## Zea mays LOC100280585 (Guanine nucleotide-binding protein beta subunit-like protein)

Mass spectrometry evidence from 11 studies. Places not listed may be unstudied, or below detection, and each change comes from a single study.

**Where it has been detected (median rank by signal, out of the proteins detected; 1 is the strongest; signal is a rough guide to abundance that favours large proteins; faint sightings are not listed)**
- root (Zea mays with Herbaspirillum seropedicae): no. 57 of 1000 (1 study)
- root: no. 120 of 1200 (5 studies, 85 to 890)
- embryo: no. 320 of 1700 (1 study)
- leaf: no. 380 of 1500 (3 studies, 71 to 940)
- callus: no. 570 of 1400 (1 study)

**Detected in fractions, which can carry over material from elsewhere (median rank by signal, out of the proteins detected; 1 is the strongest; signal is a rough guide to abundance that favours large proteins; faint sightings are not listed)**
- root, soluble fraction: no. 260 of 1100 (1 study)
- leaf, depleted of abundant proteins: no. 440 of 2100 (1 study)

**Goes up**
- PEG osmotic stress vs control in tolerant line — leaves of popcorn maize seedlings of the osmotic-tolerant inbred line 1824-2 — 1.6-fold (n=3)

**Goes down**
- callus induced from immature embryo (one month) vs immature embryo — callus induced in culture from immature zygotic embryos of maize Tuxpeño VS-535 vs immature zygotic embryos of maize Tuxpeño VS-535 — 1.5-fold (n=3)
- callus induced from mature embryo (one month) vs mature embryo — callus induced in culture from mature zygotic embryos of maize Tuxpeño VS-535 vs mature zygotic embryos of maize Tuxpeño VS-535 — 2.3-fold (n=3)

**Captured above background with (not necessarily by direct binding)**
- BAM1D-TurboID pull-down vs LTI6A-TurboID control pull-down — streptavidin pull-downs from shoot apices of maize plants treated with biotin — quantified only in BAM1D-Turbo (n=3)